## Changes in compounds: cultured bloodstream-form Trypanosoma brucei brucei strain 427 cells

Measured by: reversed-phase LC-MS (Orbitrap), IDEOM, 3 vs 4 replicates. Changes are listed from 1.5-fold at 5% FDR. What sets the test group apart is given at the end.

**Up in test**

| compound | factor | replicates agreeing | q |
| --- | --- | --- | --- |
| Linoleic acid | 16× | 3/3 | 2e-06 |
| LPE 20:2 | 15× | 3/3 | 3e-06 |
| LPC 22:5 | 13× | 3/3 | 4e-06 |
| PC 22:6 | 13× | 3/3 | 4e-06 |
| LPE 22:2 | 12× | 3/3 | 8e-06 |
| LPC 20:2 | 11× | 3/3 | 3e-06 |
| LPC 22:4 | 10× | 3/3 | 4e-06 |
| FA 20:4 | 9.9× | 3/3 | 3e-06 |
| LPC 20:3 | 9.6× | 3/3 | 6e-06 |
| PC 18:2 | 9.3× | 3/3 | 6e-06 |
| DG 34:1 | 9× | 3/3 | 3e-05 |
| LPE 20:1 | 9× | 3/3 | 8e-06 |
| LPC 20:4 | 8.6× | 3/3 | 8e-06 |
| LPE 16:0 | 8.3× | 3/3 | 8e-06 |
| LPC 16:1 | 7.5× | 3/3 | 8e-06 |
| LPE 16:1 | 7.4× | 3/3 | 3e-05 |
| LPE 22:1 | 6.9× | 3/3 | 1e-05 |
| LPC 18:1 | 6.6× | 3/3 | 1e-05 |
| LPE 20:3 | 5.9× | 3/3 | 0.0001 |
| FA 20:3 | 5.6× | 3/3 | 3e-05 |
| N-Linoleoyl ethanolamine | 5.5× | 3/3 | 4e-05 |
| LPE 22:6 | 5.3× | 3/3 | 5e-05 |
| Eicosapentaenoic acid | 5.1× | 3/3 | 0.0001 |
| Hydroperoxy-eicosadienoic acid | 5× | 3/3 | 0.004 |
| LPC 22:2 | 4.8× | 3/3 | 0.0001 |
| LPE 22:5 | 4.6× | 3/3 | 0.0003 |
| LPE 20:4 | 4.5× | 3/3 | 0.0003 |
| LPE 22:4 | 4.4× | 3/3 | 0.0003 |
| FA 16:1 | 4.4× | 3/3 | 0.0002 |
| N-Eicosatrienoyl ethanolamine | 4.2× | 3/3 | 0.0001 |
| LPE 18:2 | 4.2× | 3/3 | 0.0003 |
| LPG 18:2 | 4.1× | 3/3 | 0.0008 |
| FA 22:5 | 4× | 3/3 | 0.0001 |
| CAR 16:2 | 3.9× | 3/3 | 0.0001 |
| LPE 18:0 | 3.8× | 3/3 | 7e-05 |
| FA 22:4 | 3.7× | 3/3 | 8e-05 |
| FA 18:1 | 3.6× | 3/3 | 0.0002 |
| LPE 14:0 | 3.5× | 3/3 | 0.002 |
| Sphingosine | 3.5× | 3/3 | 0.0003 |
| Dehydroabietic acid | 3.2× | 3/3 | 0.001 |
| NAE 17:0 | 3.1× | 3/3 | 0.0002 |
| 5-Hydroxy-12-oxo-ETE | 3.1× | 3/3 | 0.0006 |
| LPC 14:0 | 3× | 3/3 | 0.0008 |
| Etiocholanolone | 2.8× | 3/3 | 0.01 |
| Taxa-4(20),11(12)-dien-5alpha-ol | 2.8× | 3/3 | 0.01 |
| 5S-HETE di-endoperoxide | 2.7× | 3/3 | 0.009 |
| LPC 20:1 | 2.6× | 3/3 | 0.0006 |
| PC 36:4 | 2.5× | 3/3 | 1e-05 |
| Palmitic acid | 2.4× | 3/3 | 0.0007 |
| PI 18:2 | 2.4× | 3/3 | 0.003 |
| LPC 20:5 | 2.2× | 3/3 | 0.009 |
| Hexadecasphinganine | 2× | 3/3 | 0.01 |
| FA 18:3 | 2× | 3/3 | 0.02 |
| LPI 22:4 | 1.9× | 3/3 | 0.01 |
| PE-Cer 15:1;O2/22:0;O | 1.9× | 3/3 | 0.03 |
| Cer 36:2;O2 | 1.9× | 3/3 | 0.005 |
| PE-Cer 16:1;O2/16:0 | 1.8× | 3/3 | 0.003 |
| LPC 16:0 | 1.8× | 3/3 | 0.03 |
| LPS 18:2 | 1.7× | 3/3 | 0.03 |
| FA 22:0 | 1.7× | 3/3 | 0.04 |
| PE-Cer 14:1;O2/20:0;O | 1.6× | 3/3 | 0.03 |
| PI 36:3 | 1.6× | 3/3 | 0.01 |
| PE-NCer 14:1;O2/20:1 | 1.6× | 3/3 | 0.03 |

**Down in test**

| molecule | factor | replicates agreeing | q |
| --- | --- | --- | --- |
| PS O-34:1 | 5.6× | 3/3 | 0.0001 |
| SM 36:0;O2 | 3.3× | 3/3 | 0.002 |
| SM with a 16:0 acyl chain | 3× | 3/3 | 0.0001 |
| PC O-24:0 | 2.9× | 3/3 | 0.003 |
| PS O-32:0 | 2.8× | 3/3 | 0.002 |
| SM 32:2;O2 | 2.8× | 3/3 | 0.0001 |
| LPC 24:0 | 2.5× | 3/3 | 0.002 |
| PC O-22:4 | 2.4× | 3/3 | 0.0004 |
| SM 18:1;O2/24:0 | 2.3× | 3/3 | 0.04 |
| PS 38:2 | 2.2× | 3/3 | 0.04 |
| N-Palmitoyl methionine | 2.2× | 3/3 | 0.005 |
| TG 56:10 | 2.2× | 3/3 | 0.02 |
| LPC 22:0 | 2.1× | 3/3 | 0.005 |
| LPA 18:0 | 2× | 3/3 | 0.01 |
| CAR 16:0 | 2× | 3/3 | 0.03 |
| LPC 20:0 | 1.9× | 3/3 | 0.003 |
| SM 18:0;O2/14:1;O | 1.9× | 3/3 | 0.01 |
| SM 32:0;O2 | 1.9× | 3/3 | 0.006 |
| SM 18:2;O2/22:1 | 1.9× | 3/3 | 0.005 |
| GD3 18:1;O2/16:0 | 1.8× | 3/3 | 0.03 |
| PE P-32:1 | 1.8× | 3/3 | 0.006 |
| PIP 36:4 | 1.8× | 3/3 | 0.05 |
| 7-Dehydrocholesterol | 1.7× | 3/3 | 0.009 |
| GM3 18:1;O2/16:0 | 1.7× | 3/3 | 0.03 |
| LPC 18:2 | 1.7× | 3/3 | 0.02 |
| PS O-40:4 | 1.7× | 3/3 | 0.006 |
| SM 34:2;O2 | 1.7× | 3/3 | 0.03 |
| PC P-38:6 | 1.6× | 3/3 | 0.03 |
| LPE 22:0 | 1.6× | 3/3 | 0.03 |
| PA O-36:2 | 1.6× | 3/3 | 0.03 |
| PC 42:11 | 1.6× | 3/3 | 0.002 |
| PC P-36:3 | 1.6× | 3/3 | 0.002 |
| PC P-38:5 | 1.6× | 3/3 | 0.002 |
| PE-Cer 15:1;O2/20:0;O | 1.5× | 3/3 | 0.04 |
| PE 36:5 | 1.5× | 3/3 | 0.02 |
| PC 34:5 | 1.5× | 3/3 | 0.01 |
| PS O-40:6 | 1.5× | 3/3 | 0.03 |

What differed: MMV688796 (0.5 µM, 5 h) vs DMSO. Cultured bloodstream-form Trypanosoma brucei brucei 427 parasites were exposed to 0.5 µM of the Pathogen Box compound MMV688796 or to DMSO for five hours. Cells were then quenched, washed and extracted for reversed-phase LC-MS. The aim was to infer the compound's mode of action from metabolic changes. Lipid identities rest on accurate mass.

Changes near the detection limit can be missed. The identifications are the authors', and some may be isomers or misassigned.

Polyunsaturated lysophospholipids such as LPE 20:2, LPC 22:5 and LPC 20:2 climb roughly ten-fold. Free fatty acids including linoleic acid and FA 20:4 also climb, as does DG 34:1, which is consistent with extensive phospholipase activity. Several sphingomyelins, ether-linked PS species and very-long-chain saturated LPCs decline.